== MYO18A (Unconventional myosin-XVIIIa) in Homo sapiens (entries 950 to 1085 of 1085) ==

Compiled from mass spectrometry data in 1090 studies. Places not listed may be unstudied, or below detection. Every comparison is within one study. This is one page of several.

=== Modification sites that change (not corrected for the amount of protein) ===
S1067 phosphorylation (Q92614): human SW837 colorectal cancer cells; MRTX1257 (72 h) vs DMSO: 1.4x higher (n=4)
S1068 phosphorylation (Q92614): human BT-474 cells; 10% serum (10 min) vs untreated: 7.9x lower (n=4)
S1068 phosphorylation (Q92614): human DLD-1 cells; 10% serum (10 min) vs untreated: 50x lower (n=4)
S1068 phosphorylation (Q92614): human HaCaT cells; 10% serum (10 min) vs untreated: 44x lower (n=4)
S1068 phosphorylation (Q92614): human MIA PaCa-2 cells; 10% serum (10 min) vs untreated: 170x lower (n=4)
S1068 phosphorylation (Q92614): human U251 glioblastoma cells carrying doxycycline-inducible shRNA; DYRK1A shRNA vs scramble control, both with doxycycline for 48 h: 21x lower (n=4)
S1069 phosphorylation (Q92614): human 59M ovarian cancer cells; CT45 siRNA vs control siRNA, untreated: 2.3x lower (n=4)
S1070 phosphorylation (Q92614): human DLD-1 cells; 10% serum (10 min) vs untreated: 45x lower (n=4)
S132 phosphorylation (Q92614-4): human BL-2 Burkitt lymphoma cells; 30 min anti-IgM stimulation vs unstimulated, both with DMSO solvent: 1.4x lower (n=2)
S132 phosphorylation (Q92614): human BT-474 cells; 10% serum (10 min) vs untreated: 2.7x lower (n=4)
S132 phosphorylation (Q92614): human DLD-1 cells; 10% serum (10 min) vs untreated: 3.2x lower (n=4)
S140 phosphorylation (Q92614): human HCT116 cells; Salmonella infection (30 min) vs uninfected: 1.7x higher (n=3)
S140 phosphorylation (Q92614): human RPE-1 retinal pigment epithelial cells; kinase-dead DYRK1A(K188R)-SFB vs wild-type DYRK1A-SFB overexpression: 1.3x lower (n=4)
S140 phosphorylation (Q92614): human pluripotent stem cells differentiating into cerebral organoids; 4 days vs 0 min of differentiation: 1.7x higher (n=4)
S140 phosphorylation (Q92614): human pluripotent stem cells differentiating into cerebral organoids; 8 days vs 0 min of differentiation: 1.7x higher (n=4)
S145 phosphorylation (Q92614): human BT-474 cells; 10% serum (10 min) vs untreated: 1.6x lower (n=4)
S145 phosphorylation (Q92614): human ML-1 cells; 10% serum (10 min) vs untreated: 2.1x lower (n=4)
S145 phosphorylation (Q92614): human RPE1 epithelial cells; DYRK1B-SFB overexpression (doxycycline, 36 h) vs DYRK1B control line: 1.5x lower (n=2)
S1518 phosphorylation (Q92614): human DLD-1 cells; 10% serum (10 min) vs untreated: 9.3x higher (n=4)
S1528 phosphorylation (Q92614): human foreskin fibroblast HFF-1 cells; monkeypox virus infection (24 h) vs mock: quantified only in MPXV 24 h (n=5)
S1528 phosphorylation (Q92614): human PANC-1 pancreatic carcinoma cells; vvDD-IL2 vaccinia virus infection vs mock: 3.7x higher (n=4)
S160 phosphorylation (Q92614): human HaCaT cells; 10% serum (10 min) vs untreated: 3.1x lower (n=4)
S164 phosphorylation (Q92614): human 5637 bladder cancer cells; hypoxia and glucose deprivation vs normoxia and glucose-replete: quantified only in 5637 normoxia (n=3)
S164 phosphorylation (Q92614): human BT-474 cells; 10% serum (10 min) vs untreated: 1.7x higher (n=4)
S164 phosphorylation (Q92614): human foreskin fibroblast HFF-1 cells; monkeypox virus infection (12 h) vs mock: quantified only in mock 12 h (n=5)
S164 phosphorylation (Q92614): human ML-1 cells; 10% serum (10 min) vs untreated: 1.7x higher (n=4)
S164 phosphorylation (Q92614): human RPE-1 retinal pigment epithelial cells; DYRK1A(WT)-SFB overexpression vs parental: 1.6x higher (n=4)
S164 phosphorylation (Q92614): human RPE-1 retinal pigment epithelial cells; kinase-dead DYRK1A(K188R)-SFB vs wild-type DYRK1A-SFB overexpression: 1.5x lower (n=4)
S1640 phosphorylation (Q92614): human RPE-1 retinal pigment epithelial cells; DYRK1A(WT)-SFB overexpression vs parental: 1.4x higher (n=4)
S1640 phosphorylation (Q92614): human RPE-1 retinal pigment epithelial cells; kinase-dead DYRK1A(K188R)-SFB vs wild-type DYRK1A-SFB overexpression: 1.5x lower (n=4)
S1640 phosphorylation (Q92614): human pluripotent stem cells differentiating into cerebral organoids; 8 days vs 0 min of differentiation: 1.5x lower (n=4)
S1970 phosphorylation (Q92614): washed blood platelets from healthy adult volunteers; CRP-XL (10 µg/ml, 5 min) vs resting: 1.3x lower (n=5)
S1970 phosphorylation (Q92614): human JMSU1 bladder cancer cells; erdafitinib-resistant vs parental: 4x lower (n=3)
S1970 phosphorylation (Q92614): human MDA-MB-231 breast cancer cells; 500 nM HSND80 (24 h) vs DMSO: 1.8x higher (n=4)
S1970 phosphorylation (Q92614): human OVCAR5 ovarian cancer cells; cisplatin for 24 h vs untreated, V5 control cells: 3x higher (n=4)
S1970 phosphorylation (Q92614): human OVCAR5 ovarian cancer cells; cisplatin for 24 h vs untreated, V5-CT45 cells: 4.6x higher (n=4)
S1970 phosphorylation (Q92614): human RPE1 epithelial cells; DYRK1B-SFB overexpression (doxycycline, 36 h) vs DYRK1B control line: 1.6x higher (n=2)
S1970 phosphorylation (Q92614): human pluripotent stem cells differentiating into cerebral organoids; 8 days vs 0 min of differentiation: 1.8x lower (n=4)
S1970 and/or S1974 phosphorylation (Q92614): human retinal pigment epithelial cells; okadaic acid vs untreated: 1.4x higher (n=3)
S1974 phosphorylation (Q92614): left ventricle myocardium of adult humans; advanced heart failure vs non-failing control: 1.8x lower (n=8)
S1974 phosphorylation (Q92614): human OVCAR5 ovarian cancer cells; cisplatin for 24 h vs untreated, V5 control cells: 2.6x higher (n=4)
S1974 phosphorylation (Q92614): human OVCAR5 ovarian cancer cells; cisplatin for 24 h vs untreated, V5-CT45 cells: 4.7x higher (n=4)
S1974 phosphorylation (Q92614): differentiated human SGBS adipocytes at day 12; 2 µM rosiglitazone vs solvent control: 1.9x lower (n=4)
S1974 phosphorylation (Q92614): differentiated human SGBS adipocytes at day 12 vs human SGBS preadipocytes; differentiated adipocytes (solvent) vs preadipocytes: 2.2x higher (n=4)
S198 phosphorylation (A0A1B0GV45): human pluripotent stem cells differentiating into cerebral organoids; 4 days vs 0 min of differentiation: 1.4x lower (n=4)
S1998 phosphorylation (Q92614): washed blood platelets from healthy adult volunteers; CRP-XL (10 µg/ml, 5 min) vs resting: 1.3x lower (n=5)
S1998 phosphorylation (Q92614): human OVCAR5 ovarian cancer cells; cisplatin for 24 h vs untreated, V5 control cells: 2.2x higher (n=4)
S1998 phosphorylation (Q92614): human retinal pigment epithelial cells; USP7 inhibitor (2 h) vs untreated: 1.7x lower (n=3)
S1998 phosphorylation (Q92614): human retinal pigment epithelial cells; USP7 inhibitor (4 h) vs untreated: 2x lower (n=2)
S1998 phosphorylation (Q92614): human retinal pigment epithelial cells; okadaic acid vs untreated: 2.5x lower (n=3)
S1998 phosphorylation (Q92614): human RPE-1 retinal pigment epithelial cells; DYRK1A(WT)-SFB overexpression vs parental: 1.3x higher (n=4)
S1998 phosphorylation (Q92614): human RPE-1 retinal pigment epithelial cells; kinase-dead DYRK1A(K188R)-SFB vs wild-type DYRK1A-SFB overexpression: 1.7x lower (n=4)
S1998 phosphorylation (Q92614): human SW837 colorectal cancer cells; MRTX1257 (72 h) vs DMSO: 1.8x higher (n=4)
S1998 and/or S2002 phosphorylation (Q92614): human ACHN kidney cancer cells with RICTOR shRNA vs human ACHN kidney cancer cells with scrambled shRNA; RICTOR shRNA vs scrambled shRNA, both not irradiated: 19x higher (n=4)
S1998 and/or S2002 phosphorylation (Q92614): human Jurkat T cells; activation for 6 h vs unstimulated: 3.5x higher (n=3)
S2002 phosphorylation (Q92614): human OVCAR5 ovarian cancer cells; cisplatin for 24 h vs untreated, V5 control cells: 2.5x higher (n=4)
S2002 phosphorylation (Q92614): human OVCAR5 ovarian cancer cells; cisplatin for 24 h vs untreated, V5-CT45 cells: 2.9x higher (n=4)
S2002 phosphorylation (Q92614): human retinal pigment epithelial cells; USP7 inhibitor (2 h) vs untreated: 1.3x lower (n=3)
S2002 phosphorylation (Q92614): human retinal pigment epithelial cells; USP7 inhibitor (4 h) vs untreated: 1.5x lower (n=2)
S2002 phosphorylation (Q92614): human retinal pigment epithelial cells; okadaic acid vs untreated: 1.7x lower (n=3)
S2002 phosphorylation (Q92614): human SW837 colorectal cancer cells; MRTX1257 (24 h) vs DMSO: 2x higher (n=4)
S2002 phosphorylation (Q92614): human SW837 colorectal cancer cells; MRTX1257 (72 h) vs DMSO: 2x higher (n=4)
S2005 phosphorylation (Q92614): human RPE-1 retinal pigment epithelial cells; DYRK1A(WT)-SFB overexpression vs parental: 1.7x higher (n=4)
S2005 phosphorylation (Q92614): human RPE-1 retinal pigment epithelial cells; kinase-dead DYRK1A(K188R)-SFB vs wild-type DYRK1A-SFB overexpression: 1.7x lower (n=4)
S2005 and/or S2006 phosphorylation (Q92614): human retinal pigment epithelial cells; okadaic acid vs untreated: 1.8x lower (n=3)
S2007 phosphorylation (Q92614): human ACHN kidney cancer cells with RICTOR shRNA vs human ACHN kidney cancer cells with scrambled shRNA; RICTOR shRNA vs scrambled shRNA, both not irradiated: 2.8x higher (n=4)
S2007 phosphorylation (Q92614): human JMSU1 bladder cancer cells; erdafitinib-resistant vs parental: 3.7x lower (n=3)
S2007 phosphorylation (Q92614): human Jurkat T cells; activation for 18 h vs unstimulated: 1.6x lower (n=3)
S2007 phosphorylation (Q92614): human OVCAR5 ovarian cancer cells; cisplatin for 24 h vs untreated, V5 control cells: 3.2x higher (n=4)
S2007 phosphorylation (Q92614): human RPE-1 retinal pigment epithelial cells; DYRK1A(WT)-SFB overexpression vs parental: 1.7x higher (n=4)
S2007 phosphorylation (Q92614): human RPE-1 retinal pigment epithelial cells; kinase-dead DYRK1A(K188R)-SFB vs wild-type DYRK1A-SFB overexpression: 1.6x lower (n=4)
S2007 phosphorylation (Q92614): human SW-480 colorectal adenocarcinoma cells; LB-100 (4 µM, 12 h) vs untreated: 1.5x lower (n=4)
S2014 phosphorylation (Q92614): washed blood platelets from healthy adult volunteers; CRP-XL (10 µg/ml, 5 min) vs resting: 1.3x lower (n=5)
S2014 phosphorylation (Q92614): differentiated human SGBS adipocytes at day 12; 2 µM rosiglitazone vs solvent control: 4x lower (n=4)
S2014 phosphorylation (Q92614): differentiated human SGBS adipocytes at day 12 vs human SGBS preadipocytes; differentiated adipocytes (solvent) vs preadipocytes: 2.3x higher (n=4)
S2020 phosphorylation (Q92614): washed blood platelets from healthy adult volunteers; CRP-XL (10 µg/ml, 5 min) vs resting: 1.4x lower (n=5)
S2020 phosphorylation (Q92614): human Jurkat T cells; activation for 6 h vs unstimulated: 1.7x lower (n=3)
S2020 phosphorylation (Q92614): human Jurkat T cells; activation for 18 h vs unstimulated: 1.9x lower (n=3)
S2020 phosphorylation (Q92614): human retinal pigment epithelial cells; okadaic acid vs untreated: 1.3x lower (n=3)
S2020 phosphorylation (Q92614): human RPE-1 retinal pigment epithelial cells; DYRK1A(WT)-SFB overexpression vs parental: 1.6x higher (n=4)
S2020 phosphorylation (Q92614): human RPE-1 retinal pigment epithelial cells; kinase-dead DYRK1A(K188R)-SFB vs wild-type DYRK1A-SFB overexpression: 1.8x lower (n=4)
S2020 phosphorylation (Q92614): differentiated human SGBS adipocytes at day 12; 2 µM rosiglitazone vs solvent control: 3.8x lower (n=4)
S2020 phosphorylation (Q92614): differentiated human SGBS adipocytes at day 12 vs human SGBS preadipocytes; differentiated adipocytes (solvent) vs preadipocytes: 2.3x higher (n=4)
S2041 phosphorylation (Q92614): human SW-480 colorectal adenocarcinoma cells; LB-100 (4 µM, 12 h) vs untreated: 1.6x lower (n=4)
S2041 phosphorylation (Q92614): human SW837 colorectal cancer cells; MRTX1257 (24 h) vs DMSO: 1.4x higher (n=4)
S2041 phosphorylation (Q92614): human SW837 colorectal cancer cells; MRTX1257 (72 h) vs DMSO: 1.4x higher (n=4)
S2041 and/or S2043 phosphorylation (Q92614): human foreskin fibroblast HFF-1 cells; monkeypox virus infection (24 h) vs mock: 1.6x lower (n=5)
S2041 and/or S2043 phosphorylation (Q92614): human Jurkat T cells; activation for 6 h vs unstimulated: 1.8x lower (n=3)
S2041 and/or S2043 phosphorylation (Q92614): human Jurkat T cells; activation for 18 h vs unstimulated: 1.9x higher (n=3)
S2041 and/or S2043 phosphorylation (Q92614): differentiated human SGBS adipocytes at day 12; 2 µM rosiglitazone vs solvent control: 2.1x lower (n=4)
S2043 phosphorylation (Q92614): human OE19 oesophageal adenocarcinoma cells; lapatinib (24 h) vs DMSO: 1.6x higher (n=3)
S2043 phosphorylation (Q92614): human retinal pigment epithelial cells; okadaic acid vs untreated: 1.4x lower (n=3)
S2043 phosphorylation (Q92614): human SW-480 colorectal adenocarcinoma cells; LB-100 (4 µM, 12 h) vs untreated: 1.8x lower (n=4)
S2043 phosphorylation (Q92614): human SW837 colorectal cancer cells; MRTX1257 (24 h) vs DMSO: 1.9x higher (n=4)
S2043 phosphorylation (Q92614): human SW837 colorectal cancer cells; MRTX1257 (72 h) vs DMSO: 2.3x higher (n=4)
S211 phosphorylation (A0A1B0GV45): human RPE-1 retinal pigment epithelial cells; DYRK1A(WT)-SFB overexpression vs parental: 1.7x higher (n=4)
S211 phosphorylation (A0A1B0GV45): human RPE-1 retinal pigment epithelial cells; kinase-dead DYRK1A(K188R)-SFB vs wild-type DYRK1A-SFB overexpression: 2x lower (n=4)
S228 phosphorylation (A0A1B0GWJ6): human RPE-1 retinal pigment epithelial cells; DYRK1A(WT)-SFB overexpression vs parental: 2x higher (n=4)
S228 phosphorylation (A0A1B0GWJ6): human RPE-1 retinal pigment epithelial cells; kinase-dead DYRK1A(K188R)-SFB vs wild-type DYRK1A-SFB overexpression: 2.2x lower (n=4)
S35 phosphorylation (Q92614): human cardiac myocytes (HCM) in culture; 10% serum (10 min) vs untreated: 12x lower (n=4)
S40 phosphorylation (Q92614): human RPE-1 retinal pigment epithelial cells; kinase-dead DYRK1A(K188R)-SFB vs wild-type DYRK1A-SFB overexpression: 2.2x lower (n=4)
S463 phosphorylation (A0A1B0GV45): human OE19 oesophageal adenocarcinoma cells; lapatinib (24 h) vs DMSO: 1.7x higher (n=3)
S51 phosphorylation (Q92614): human MIA PaCa-2 cells; 10% serum (10 min) vs untreated: 6.5x lower (n=4)
S51 phosphorylation (Q92614): human ML-1 cells; 10% serum (10 min) vs untreated: 4.1x lower (n=4)
S52 phosphorylation (Q92614): human MIA PaCa-2 cells; 10% serum (10 min) vs untreated: 6.5x lower (n=4)
S52 phosphorylation (Q92614): human ML-1 cells; 10% serum (10 min) vs untreated: 4.1x lower (n=4)
S72 phosphorylation (Q92614): human DLD-1 cells; 10% serum (10 min) vs untreated: 1.9x lower (n=4)
S72 phosphorylation (Q92614): human HaCaT cells; 10% serum (10 min) vs untreated: 2.1x lower (n=4)
S72 phosphorylation (Q92614): human MIA PaCa-2 cells; 10% serum (10 min) vs untreated: 1.9x lower (n=4)
S72 phosphorylation (Q92614): human U251 glioblastoma cells; 10 µM L41 (72 h) vs untreated: 2x higher (n=4)
S728 phosphorylation (Q92614): human 59M ovarian cancer cells; CT45 siRNA vs control siRNA, untreated: 1.8x lower (n=4)
S728 phosphorylation (Q92614): human 59M ovarian cancer cells; CT45 siRNA vs control siRNA, carboplatin: 1.9x lower (n=4)
S728 phosphorylation (Q92614-4): human BL-2 Burkitt lymphoma cells; 30 min anti-IgM stimulation vs unstimulated, both with DMSO solvent: 1.4x lower (n=2)
S728 phosphorylation (Q92614): human BT-474 cells; 10% serum (10 min) vs untreated: 3.9x lower (n=4)
S728 phosphorylation (Q92614): human cardiac myocytes (HCM) in culture; 10% serum (10 min) vs untreated: 1.5x lower (n=4)
S728 phosphorylation (Q92614): human HCT116 cells; Salmonella infection (30 min) vs uninfected: 1.5x higher (n=3)
S728 phosphorylation (Q92614): human MIA PaCa-2 pancreatic cancer cells; MRTX1257 (24 h) vs DMSO: 1.7x higher (n=4)
S728 phosphorylation (Q92614): differentiated human SGBS adipocytes at day 12; 2 µM rosiglitazone vs solvent control: quantified only in solvent (n=4)
S728 phosphorylation (Q92614): differentiated human SGBS adipocytes at day 12 vs human SGBS preadipocytes; differentiated adipocytes (solvent) vs preadipocytes: quantified only in solvent (n=4)
S728 phosphorylation (Q92614): CMAS knockout THP-1 macrophages stimulated with LPS; soluble Siglec-9 glycopolypeptide vs vehicle, both with LPS for 5 min: 1.6x lower (n=3)
S728 phosphorylation (Q92614): CMAS knockout THP-1 macrophages stimulated with LPS; lipid-tethered Siglec-9 glycopolypeptide vs vehicle, both with LPS for 5 min: 1.6x lower (n=3)
S74 phosphorylation (Q92614): human cardiac myocytes (HCM) in culture; 10% serum (10 min) vs untreated: 2x lower (n=4)
S74 phosphorylation (Q92614): human MIA PaCa-2 cells; 10% serum (10 min) vs untreated: 2x lower (n=4)
S74 phosphorylation (Q92614): human ML-1 cells; 10% serum (10 min) vs untreated: 4.7x lower (n=4)
S74 phosphorylation (Q92614): human SW-480 colorectal adenocarcinoma cells; LB-100 (4 µM, 12 h) vs untreated: 1.6x lower (n=4)
S83 phosphorylation (Q92614): human JMSU1 bladder cancer cells; erdafitinib-resistant vs parental: 4.6x lower (n=3)
S92 phosphorylation (A0A1B0GV45): human RPE-1 retinal pigment epithelial cells; DYRK1A(WT)-SFB overexpression vs parental: 1.4x higher (n=4)
S92 phosphorylation (A0A1B0GV45): human RPE-1 retinal pigment epithelial cells; kinase-dead DYRK1A(K188R)-SFB vs wild-type DYRK1A-SFB overexpression: 1.6x lower (n=4)
S987 phosphorylation (Q92614): human cardiac myocytes (HCM) in culture; 10% serum (10 min) vs untreated: 1.6x lower (n=4)
S987 phosphorylation (Q92614): human HaCaT cells; 10% serum (10 min) vs untreated: 2x lower (n=4)
S987 phosphorylation (Q92614): human RPE-1 retinal pigment epithelial cells; DYRK1A(WT)-SFB overexpression vs parental: 2.5x higher (n=4)
S987 phosphorylation (Q92614): human RPE-1 retinal pigment epithelial cells; kinase-dead DYRK1A(K188R)-SFB vs wild-type DYRK1A-SFB overexpression: 2.7x lower (n=4)
S987 phosphorylation (Q92614): human pluripotent stem cells differentiating into cerebral organoids; 4 days vs 0 min of differentiation: 1.4x lower (n=4)
T228 phosphorylation (Q92614): human pancreatic ductal adenocarcinoma cells; copanlisib (24 h) vs vehicle control (24 h): 2.9x lower (n=3)
T228 phosphorylation (Q92614): human pancreatic ductal adenocarcinoma cells; copanlisib plus subasumstat (24 h) vs vehicle control (24 h): 2.8x lower (n=3)
T79 phosphorylation (Q92614): human OVCAR5 ovarian cancer cells; cisplatin for 24 h vs untreated, V5-CT45 cells: 3.9x higher (n=4)